# ANP32A (Acidic leucine-rich nuclear phosphoprotein 32 family member), Macaca mulatta

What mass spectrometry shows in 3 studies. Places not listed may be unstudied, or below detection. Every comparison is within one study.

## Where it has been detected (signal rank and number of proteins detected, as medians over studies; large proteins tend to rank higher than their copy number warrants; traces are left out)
* thymus  no. 97 of 6800 (1 study)
* spleen  no. 130 of 6400 (1 study)
* uterus  no. 250 of 4800 (1 study)
* fallopian tube  no. 320 of 6400 (1 study)
* pituitary gland  no. 360 of 7200 (1 study)
* cecum  no. 410 of 6500 (1 study)
* duodenum  no. 410 of 5900 (1 study)
* skin of back  no. 480 of 5300 (1 study)
* adrenal gland  no. 570 of 7100 (1 study)
* primary visual cortex  no. 240 of 1200 (1 study)
* stomach  no. 560 of 6600 (1 study)
* thyroid gland  no. 550 of 5000 (1 study)
* kidney  no. 610 of 5900 (1 study)
* entorhinal cortex  no. 340 of 1300 (1 study)
* ileocecum  no. 730 of 5300 (1 study)
* frontal pole  no. 880 of 6000 (1 study)
* facial skin  no. 730 of 3400 (1 study)
* lung  no. 1100 of 6200 (1 study)
* superior temporal gyrus  no. 1100 of 6000 (1 study)
* ovary  no. 930 of 4400 (1 study)
* heart  no. 870 of 3300 (1 study)
* liver  no. 1100 of 4900 (1 study)
* femoral artery  no. 960 of 3500 (1 study)
* hippocampus  no. 1300 of 5800 (1 study)
* aortic arch  no. 1200 of 4800 (1 study)
* pancreas  no. 1300 of 5300 (1 study)
* dorsolateral prefrontal cortex  no. 610 of 1100 (1 study)
* supramarginal gyrus  no. 1700 of 6200 (1 study)
* hypothalamus  no. 1700 of 6100 (1 study)
* carotid artery  no. 1500 of 4500 (1 study)
* femoral vein  no. 1600 of 3300 (1 study)

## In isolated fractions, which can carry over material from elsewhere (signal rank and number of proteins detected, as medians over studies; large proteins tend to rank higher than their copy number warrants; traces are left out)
* prefrontal cortex, heat-stable fraction  no. 100 of 1200 (1 study)